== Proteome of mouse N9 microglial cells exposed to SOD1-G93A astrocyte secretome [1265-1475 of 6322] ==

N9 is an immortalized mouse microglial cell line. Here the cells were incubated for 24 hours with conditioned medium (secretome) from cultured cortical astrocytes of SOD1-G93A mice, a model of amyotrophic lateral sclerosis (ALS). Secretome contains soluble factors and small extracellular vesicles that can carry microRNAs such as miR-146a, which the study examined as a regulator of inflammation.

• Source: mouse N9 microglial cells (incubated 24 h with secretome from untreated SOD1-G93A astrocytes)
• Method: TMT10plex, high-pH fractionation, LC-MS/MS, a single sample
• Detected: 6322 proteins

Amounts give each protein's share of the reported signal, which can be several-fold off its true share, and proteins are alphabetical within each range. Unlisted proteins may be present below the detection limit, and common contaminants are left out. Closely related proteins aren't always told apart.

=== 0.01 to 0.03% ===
• Abcb8 (Mitochondrial potassium channel ATP-binding subunit)
• Abhd12 (Lysophosphatidylserine lipase ABHD12)
• Acaa1a (3-ketoacyl-CoA thiolase A, peroxisomal)
• Acad8 (Isobutyryl-CoA dehydrogenase, mitochondrial)
• Acap2 (Arf-GAP with coiled-coil, ANK repeat and PH domain-containing protein 2)
• Adsl (Adenylosuccinate lyase)
• Afdn (Afadin)
• Agpat5 (1-acyl-sn-glycerol-3-phosphate acyltransferase epsilon)
• Akr7a2 (Aflatoxin B1 aldehyde reductase member 2)
• Alad (Delta-aminolevulinic acid dehydratase)
• ANKRD17 (Ankyrin repeat domain-containing protein 17)
• Anp32a (Acidic leucine-rich nuclear phosphoprotein 32 family member A)
• APBB1IP (Amyloid beta (A4) protein-binding, family B, member 1 interacting protein)
• Arfgef2 (Brefeldin A-inhibited guanine nucleotide-exchange protein 2)
• Arglu1 (Arginine and glutamate-rich protein 1)
• Arhgap5 (Rho GTPase-activating protein 5)
• Arih1 (E3 ubiquitin-protein ligase ARIH1)
• ARL8B (ADP-ribosylation factor-like protein 8B)
• ARMC8 (Armadillo repeat containing 8, isoform CRA_b)
• Atl2 (Atlastin-2)
• BAG6 (Large proline-rich protein BAG6)
• BPNT1 (3'(2'),5'-bisphosphate nucleotidase 1)
• BTAF1 (Protein Btaf1)
• CALM1 (Calmodulin)
• CARM1 (Histone-arginine methyltransferase CARM1)
• CASP8 (Caspase-8)
• Cbx5 (Chromobox protein homolog 5)
• Ccar2 (Cell cycle and apoptosis regulator protein 2)
• CDC16 (CDC16 cell division cycle 16 homolog (S. cerevisiae), isoform CRA_e)
• CDC23 (CDC23 (Cell division cycle 23, yeast, homolog), isoform CRA_c)
• Cdk5rap3 (CDK5 regulatory subunit-associated protein 3)
• COG6 (Conserved oligomeric Golgi complex subunit 6)
• Cops4 (COP9 signalosome complex subunit 4)
• Cstb (Cystatin-B)
• Cstf1 (Cleavage stimulation factor subunit 1)
• Ctps2 (CTP synthase 2)
• Cul4a (Cullin-4A)
• Cwf19l1 (CWF19-like protein 1)
• DAP3 (28S ribosomal protein S29, mitochondrial)
• Dbt (Lipoamide acyltransferase component of branched-chain alpha-keto acid dehydrogenase complex, mitochondrial)
• DCTN2 (Dynactin 2)
• Ddx41 (Probable ATP-dependent RNA helicase DDX41)
• Dera (Deoxyribose-phosphate aldolase)
• Dhrs1 (Dehydrogenase/reductase SDR family member 1)
• DHRS9 (Dehydrogenase/reductase (SDR family) member 9)
• Diablo (Diablo IAP-binding mitochondrial protein)
• DIEXF (Digestive organ expansion factor homolog)
• Dlat (Dihydrolipoyllysine-residue acetyltransferase component of pyruvate dehydrogenase complex, mitochondrial)
• Dnajc10 (DnaJ homolog subfamily C member 10)
• Dock4 (Dedicator of cytokinesis protein 4)
• Drg2 (Developmentally-regulated GTP-binding protein 2)
• DYNC1I2 (Cytoplasmic dynein 1 intermediate chain 2)
• DYNC1LI1 (Cytoplasmic dynein 1 light intermediate chain 1)
• Ech1 (Delta(3,5)-Delta(2,4)-dienoyl-CoA isomerase, mitochondrial)
• Eif2ak2 (Interferon-induced, double-stranded RNA-activated protein kinase)
• EIF2B1 (Eukaryotic translation initiation factor 2B, subunit 1 (Alpha))
• EIF2B4 (Translation initiation factor eIF-2B subunit delta)
• Eif3j1 (Eukaryotic translation initiation factor 3 subunit J-A)
• Elp3 (Elongator complex protein 3)
• EML2 (Echinoderm microtubule-associated protein-like 2)
• EPHX1 (Epoxide hydrolase 1)
• Erbin (Erbin)
• Ero1a (ERO1-like protein alpha)
• EXOC1 (Exocyst complex component 1)
• FAM120A (Constitutive coactivator of PPAR-gamma-like protein 1)
• Fcer1g (High affinity immunoglobulin epsilon receptor subunit gamma)
• Fdxr (NADPH:adrenodoxin oxidoreductase, mitochondrial)
• Focad (Focadhesin)
• FXR2 (Fragile X mental retardation syndrome-related protein 2)
• G3X9L6
• Gclc (Glutamate--cysteine ligase catalytic subunit)
• Gmip (GEM-interacting protein)
• Gsr (Glutathione reductase, mitochondrial)
• Gys1 (Glycogen [starch] synthase, muscle)
• Hist2h3b (Histone H3)
• Hmox2 (Heme oxygenase 2)
• Hnrnpa0 (Heterogeneous nuclear ribonucleoprotein A0)
• Hnrnpll (Heterogeneous nuclear ribonucleoprotein L-like)
• Hsd17b11 (Estradiol 17-beta-dehydrogenase 11)
• Hspbp1 (Hsp70-binding protein 1)
• HTT (Huntingtin)
• Ik (Protein Red)
• Ilk (Scaffold protein ILK)
• IMPA1 (Inositol (Myo)-1(Or 4)-monophosphatase 1)
• INTS7 (Integrator complex subunit 7)
• Ireb2 (Iron-responsive element-binding protein 2)
• Kif23 (Kinesin-like protein KIF23)
• KRI1 (Protein KRI1 homolog)
• Lamp1 (Lysosome-associated membrane glycoprotein 1)
• Lars2 (Probable leucine--tRNA ligase, mitochondrial)
• Letm1 (Mitochondrial proton/calcium exchanger protein)
• LIG3 (DNA ligase)
• Lman2 (Vesicular integral-membrane protein VIP36)
• Lpxn (Leupaxin)
• Luc7l2 (Putative RNA-binding protein Luc7-like 2)
• Lyar (Cell growth-regulating nucleolar protein)
• Macroh2a1 (Core histone macro-H2A.1)
• Mad1l1 (Mitotic spindle assembly checkpoint protein MAD1)
• MAP4 (Microtubule-associated protein)
• Mcl1 (Induced myeloid leukemia cell differentiation protein Mcl-1 homolog)
• Me2 (NAD-dependent malic enzyme, mitochondrial)
• Mrpl38 (Large ribosomal subunit protein mL38)
• Mrpl4 (Large ribosomal subunit protein uL4m)
• Napg (Gamma-soluble NSF attachment protein)
• Ndufa10 (NADH dehydrogenase [ubiquinone] 1 alpha subcomplex subunit 10, mitochondrial)
• Ndufa2 (NADH dehydrogenase [ubiquinone] 1 alpha subcomplex subunit 2)
• Ndufs7 (NADH dehydrogenase [ubiquinone] iron-sulfur protein 7, mitochondrial)
• Nit2 (Omega-amidase NIT2)
• Npl (N-acetylneuraminate lyase)
• NSFL1C (NSFL1 cofactor p47)
• Nup37 (Nucleoporin Nup37)
• Ogt (UDP-N-acetylglucosamine--peptide N-acetylglucosaminyltransferase 110 kDa subunit)
• Pbk (Lymphokine-activated killer T-cell-originated protein kinase)
• Pcx (Pyruvate carboxylase)
• PDLIM5 (ENH isoform 1b)
• Pfkm (ATP-dependent 6-phosphofructokinase, muscle type)
• Pgap1 (GPI inositol-deacylase)
• Pgls (6-phosphogluconolactonase)
• PIK3C2A (Phosphatidylinositol 4-phosphate 3-kinase C2 domain-containing subunit alpha)
• Pik3cb (Phosphatidylinositol 4,5-bisphosphate 3-kinase catalytic subunit beta isoform)
• Pik3cg (Phosphatidylinositol 4,5-bisphosphate 3-kinase catalytic subunit gamma isoform)
• Pno1 (RNA-binding protein PNO1)
• POLD3 (DNA polymerase delta subunit 3)
• Pon3 (Serum paraoxonase/lactonase 3)
• PPFIBP1 (Liprin-beta-1)
• Ppm1g (Protein phosphatase 1G)
• PPP2R2A (Serine/threonine-protein phosphatase 2A 55 kDa regulatory subunit B)
• Prex1 (Phosphatidylinositol 3,4,5-trisphosphate-dependent Rac exchanger 1 protein)
• Prpf3 (U4/U6 small nuclear ribonucleoprotein Prp3)
• Prrc1 (Protein PRRC1)
• Psip1 (PC4 and SFRS1-interacting protein)
• Psmd4 (26S proteasome non-ATPase regulatory subunit 4)
• Psmd5 (26S proteasome non-ATPase regulatory subunit 5)
• Ptbp3 (Polypyrimidine tract-binding protein 3)
• Ptgs2 (Prostaglandin G/H synthase 2)
• Ptpn1 (Tyrosine-protein phosphatase non-receptor type 1)
• Pus1 (Pseudouridylate synthase 1 homolog)
• Pus7 (Pseudouridylate synthase 7 homolog)
• Pwp1 (Periodic tryptophan protein 1 homolog)
• Qdpr (Dihydropteridine reductase)
• Rab2a (Ras-related protein Rab-2A)
• Rab8a (Ras-related protein Rab-8A)
• Rabep1 (Rab GTPase-binding effector protein 1)
• Rae1 (mRNA export factor)
• Rap1gds1 (Rap1 GTPase-GDP dissociation stimulator 1)
• Rbm14 (RNA-binding protein 14)
• Rbm39 (RNA-binding protein 39)
• RBM47 (RNA-binding protein 47)
• RDH13 (Retinol dehydrogenase 13)
• RFC3 (MCG17786, isoform CRA_a)
• RFC4 (Replication factor C subunit 4)
• Rpl30 (Large ribosomal subunit protein eL30)
• Rps14 (Small ribosomal subunit protein uS11)
• RPS28 (40S ribosomal protein S28)
• Rps6ka3 (Ribosomal protein S6 kinase alpha-3)
• Rsu1 (Ras suppressor protein 1)
• Rtn4 (Reticulon-4)
• S100A4 (Protein S100-A4)
• Scpep1 (Retinoid-inducible serine carboxypeptidase)
• Sec13 (Protein SEC13 homolog)
• SEPT7 (Septin-7)
• Setd3 (Actin-histidine N-methyltransferase)
• Sf3a1 (Splicing factor 3A subunit 1)
• SH3BGRL2 (SH3 domain-binding glutamic acid-rich-like protein)
• Slfn9 (Schlafen family member 9)
• Sltm (SAFB-like transcription modulator)
• SMARCA4 (Transcription activator BRG1)
• Spag9 (C-Jun-amino-terminal kinase-interacting protein 4)
• Spcs3 (Signal peptidase complex subunit 3)
• SPECC1 (Cytospin-B)
• SPG7 (Paraplegin)
• Sptlc1 (Serine palmitoyltransferase 1)
• SQRDL (Sulfide:quinone oxidoreductase, mitochondrial)
• SSR2 (Signal sequence receptor, beta, isoform CRA_b)
• Stap1 (Signal-transducing adaptor protein 1)
• Stat3 (Signal transducer and activator of transcription 3)
• Stk10 (Serine/threonine-protein kinase 10)
• Stom (Stomatin)
• Stxbp1 (Syntaxin-binding protein 1)
• Swap70 (Switch-associated protein 70)
• Syne1 (Nesprin-1)
• Tars2 (Threonine--tRNA ligase, mitochondrial)
• Tbc1d15 (TBC1 domain family member 15)
• Tbce (Tubulin-specific chaperone E)
• THOC5 (THO complex subunit 5 homolog)
• Thumpd3 (tRNA (guanine(6)-N(2))-methyltransferase THUMP3)
• Tm9sf3 (Transmembrane 9 superfamily member 3)
• Tmed3 (Transmembrane emp24 domain-containing protein 3)
• Tnpo1 (Transportin-1)
• Tor1aip1 (Torsin-1A-interacting protein 1)
• Tpt1 (Translationally-controlled tumor protein)
• Trappc3 (Trafficking protein particle complex subunit 3)
• Trmt6 (tRNA (adenine(58)-N(1))-methyltransferase non-catalytic subunit TRM6)
• Tsr1 (Pre-rRNA-processing protein TSR1 homolog)
• Txn (Thioredoxin)
• TXNRD2 (Thioredoxin reductase 2, mitochondrial)
• URB2 (Protein Urb2)
• USP19 (Ubiquitin carboxyl-terminal hydrolase 19)
• USP48 (Ubiquitin carboxyl-terminal hydrolase 48)
• Vapa (Vesicle-associated membrane protein-associated protein A)
• VPS16 (Vacuolar protein sorting 16 (Yeast))
• VPS29 (Vacuolar protein sorting-associated protein 29)
• WAPL (Wapal protein)
• Wdr18 (WD repeat-containing protein 18)
• Xpot (Exportin-T)
• Xrcc5 (X-ray repair cross-complementing protein 5)
• Xrn2 (5'-3' exoribonuclease 2)
• Yars2 (Tyrosine--tRNA ligase, mitochondrial)
• Yme1l1 (ATP-dependent zinc metalloprotease YME1L1)
• ZFP638 (Zinc finger protein 638)
• ZRANB2 (Zinc finger Ran-binding domain-containing protein 2)